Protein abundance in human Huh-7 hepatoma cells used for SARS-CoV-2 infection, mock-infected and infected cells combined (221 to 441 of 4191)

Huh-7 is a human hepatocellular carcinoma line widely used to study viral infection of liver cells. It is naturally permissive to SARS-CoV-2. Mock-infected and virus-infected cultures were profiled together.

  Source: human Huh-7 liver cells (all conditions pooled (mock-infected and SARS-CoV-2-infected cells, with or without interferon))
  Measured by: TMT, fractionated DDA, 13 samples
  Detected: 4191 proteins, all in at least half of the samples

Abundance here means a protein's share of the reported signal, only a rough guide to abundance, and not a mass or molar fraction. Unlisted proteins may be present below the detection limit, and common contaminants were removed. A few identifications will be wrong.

221. PSMC2; 0.091%
222. RCN1; 0.09%
223. LAMA1; 0.09%
224. RPL7; 0.09%
225. VDAC1; 0.09%
226. GANAB; 0.09%
227. THRAP3; 0.09%
228. RPL23A; 0.09%
229. ST13/ST13P5/ST13P4; 0.089%
230. RANBP1; 0.088%
231. PSMC3; 0.088%
232. UPF1; 0.088%
233. UGDH; 0.088%
234. PTGR1; 0.087%
235. HSPB1; 0.087%
236. FUBP1; 0.087%
237. DDX1; 0.087%
238. RPS19; 0.086%
239. ACLY; 0.086%
240. RPS6; 0.086%
241. RPN1; 0.086%
242. TJP2; 0.086%
243. LAP3; 0.086%
244. LGALS1; 0.086%
245. NASP; 0.085%
246. EEF1G; 0.085%
247. SHTN1; 0.085%
248. NAP1L1; 0.085%
249. RPL6; 0.084%
250. TXN; 0.084%
251. TBCA; 0.084%
252. SFN; 0.083%
253. RPS7; 0.083%
254. PABPC1/PABPC3; 0.082%
255. S100A10; 0.082%
256. DDX17; 0.082%
257. VIL1; 0.082%
258. SF3A1; 0.082%
259. EEA1; 0.081%
260. NSFL1C; 0.081%
261. PARK7; 0.08%
262. SET; 0.08%
263. HSD17B4; 0.08%
264. BASP1; 0.08%
265. DSTN; 0.08%
266. RPL13; 0.079%
267. PGM1; 0.079%
268. RPL9; 0.079%
269. RPL13A; 0.079%
270. GFPT1; 0.079%
271. S from Severe acute respiratory syndrome coronavirus 2; 0.078%
272. ATAD3B; 0.078%
273. EEF1B2; 0.078%
274. PTGES3; 0.078%
275. FH; 0.078%
276. PPP2R1A; 0.078%
277. PLS3; 0.078%
278. S100A14; 0.078%
279. PAICS; 0.077%
280. PGD; 0.077%
281. SMC3; 0.077%
282. AGRN; 0.076%
283. TES; 0.076%
284. SHMT2; 0.076%
285. ZC3HAV1; 0.076%
286. TPT1; 0.076%
287. ATP2A2; 0.075%
288. EIF3C/EIF3CL; 0.075%
289. SNRNP200; 0.075%
290. RPS12; 0.075%
291. LARS1; 0.075%
292. FXR1; 0.074%
293. ACTR3; 0.074%
294. RCC2; 0.074%
295. PDCD6IP; 0.074%
296. GSN; 0.074%
297. RPL8; 0.073%
298. SEPTIN9; 0.073%
299. PACSIN2; 0.072%
300. TOMM70; 0.072%
301. HSPG2; 0.072%
302. CHORDC1; 0.072%
303. PSMC1; 0.072%
304. GSPT1; 0.072%
305. NOP2; 0.072%
306. DDX3X; 0.071%
307. RPL12; 0.071%
308. COPG1; 0.071%
309. LARP1; 0.071%
310. PSMA5; 0.071%
311. SPATS2L; 0.07%
312. GMPS; 0.07%
313. NACA; 0.07%
314. GSTO1; 0.07%
315. RPL22; 0.07%
316. HDGF; 0.07%
317. CTSD; 0.07%
318. SEPTIN7; 0.07%
319. MCM5; 0.07%
320. PRDX4; 0.07%
321. CKAP5; 0.07%
322. ARCN1; 0.069%
323. RSL1D1; 0.069%
324. PKP2; 0.069%
325. RPS11; 0.069%
326. TOP1; 0.069%
327. HSPE1; 0.069%
328. ACTN1; 0.069%
329. RACK1; 0.069%
330. SNX2; 0.069%
331. EIF2S2; 0.069%
332. RPL32; 0.069%
333. KIF5B; 0.069%
334. RPL23; 0.068%
335. EPPK1; 0.068%
336. EIF3D; 0.068%
337. LDHB; 0.068%
338. RPL24; 0.068%
339. GPI; 0.068%
340. SAFB; 0.068%
341. TOMM34; 0.068%
342. VAPA; 0.068%
343. ACAA2; 0.067%
344. RPS9; 0.067%
345. SNX5; 0.067%
346. PSMA6; 0.067%
347. FUS; 0.067%
348. LRRC59; 0.067%
349. RALY; 0.067%
350. PHB1; 0.067%
351. HNRNPDL; 0.066%
352. CSRP1; 0.066%
353. CAD; 0.066%
354. ANXA1; 0.066%
355. P4HA1; 0.066%
356. EPCAM; 0.066%
357. ATXN2L; 0.066%
358. RBM14; 0.065%
359. PSAP; 0.065%
360. CDC37; 0.065%
361. MCM3; 0.065%
362. CGN; 0.065%
363. IDH2; 0.065%
364. GOT2; 0.065%
365. PPID; 0.065%
366. BCLAF1; 0.065%
367. PSMD1; 0.064%
368. ANXA11; 0.064%
369. RPS10; 0.064%
370. TXNRD1; 0.064%
371. MAP4K4; 0.064%
372. SRRT; 0.064%
373. AIMP1; 0.064%
374. ALDH18A1; 0.064%
375. CNDP2; 0.063%
376. XRCC5; 0.063%
377. PALM2AKAP2; 0.063%
378. TARS1; 0.063%
379. ACAT1; 0.063%
380. COPB1; 0.063%
381. AKR1A1; 0.063%
382. RTCB; 0.062%
383. RPL18; 0.062%
384. EIF2S1; 0.062%
385. ADAR; 0.062%
386. RUVBL2; 0.062%
387. PDHB; 0.062%
388. MCM4; 0.062%
389. CBX3; 0.062%
390. SERPINB1; 0.062%
391. VAPB; 0.062%
392. RAD50; 0.061%
393. RPS17; 0.061%
394. G3BP1; 0.061%
395. RAB7A; 0.061%
396. DDX39B; 0.061%
397. SRP72; 0.061%
398. PCMT1; 0.061%
399. SMC1A; 0.061%
400. NSUN2; 0.061%
401. FAM50A; 0.06%
402. AIFM1; 0.06%
403. HNRNPA0; 0.06%
404. EIF5; 0.06%
405. RPL10; 0.06%
406. CAMK2D; 0.06%
407. RARS1; 0.06%
408. EIF2AK2; 0.06%
409. PSMA7; 0.06%
410. RUVBL1; 0.059%
411. ALDH1B1; 0.059%
412. G6PD; 0.059%
413. GLDC; 0.059%
414. PRDX5; 0.059%
415. EML4; 0.059%
416. STAU1; 0.059%
417. H2AC14/H2AC12/H2AC18/…; 0.059%
418. SEPTIN2; 0.059%
419. LASP1; 0.059%
420. MRTO4; 0.059%
421. PSMA1; 0.059%
422. NARS1; 0.059%
423. MCM2; 0.059%
424. CBX5; 0.059%
425. PRDX2; 0.059%
426. EIF2S3/EIF2S3B; 0.058%
427. LRRC47; 0.058%
428. TPM4; 0.058%
429. PSMD11; 0.058%
430. DYNC1H1; 0.058%
431. NAP1L4; 0.058%
432. RAD23B; 0.058%
433. NOP56; 0.058%
434. QARS1; 0.058%
435. RPL30; 0.058%
436. MCM7; 0.058%
437. ALDH7A1; 0.058%
438. ETFA; 0.058%
439. XRN2; 0.057%
440. SEC31A; 0.057%
441. CSDE1; 0.057%